== Schizosaccharomyces pombe Acid phosphatase (pho1) [P08091] ==

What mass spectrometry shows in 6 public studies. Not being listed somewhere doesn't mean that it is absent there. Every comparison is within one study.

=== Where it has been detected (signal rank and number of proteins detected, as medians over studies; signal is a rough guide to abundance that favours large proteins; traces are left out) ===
cultured cells: rank 230 of 1800 (4 studies, 140 to 720)

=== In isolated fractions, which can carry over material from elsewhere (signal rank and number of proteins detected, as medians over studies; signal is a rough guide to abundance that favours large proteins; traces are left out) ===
cultured cells, culture medium: rank 10 of 2800 (1 study)

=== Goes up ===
phosphate-free medium for 4 h vs before starvation — Schizosaccharomyces pombe whole-cell lysates — 2-fold
phosphate-free medium for 8 h vs before starvation — Schizosaccharomyces pombe whole-cell lysates — 3.7-fold
phosphate-free medium for 12 h vs before starvation — Schizosaccharomyces pombe whole-cell lysates — 4.1-fold
phosphate-free medium for 24 h vs before starvation — Schizosaccharomyces pombe whole-cell lysates — 4.2-fold
phosphate starvation for 12 h vs phosphate-replete medium — culture medium of Schizosaccharomyces pombe cells grown in defined synthetic medium for 12 h — 11-fold (n=3)

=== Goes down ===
thiamine (3 h, slp1 repression) vs no thiamine (3 h) — fission yeast p41-nmt1:slp1 cells grown in EMM — 2.4-fold (n=4)
thiamine (4 h, slp1 repression) vs 0 h — fission yeast p41-nmt1:slp1 cells grown in EMM — 2.3-fold (n=4)
thiamine (5 h, slp1 repression) vs 0 h — fission yeast p41-nmt1:slp1 cells grown in EMM — 2.4-fold (n=4)
thiamine (6 h, slp1 repression) vs 0 h — fission yeast p41-nmt1:slp1 cells grown in EMM — 3-fold (n=4)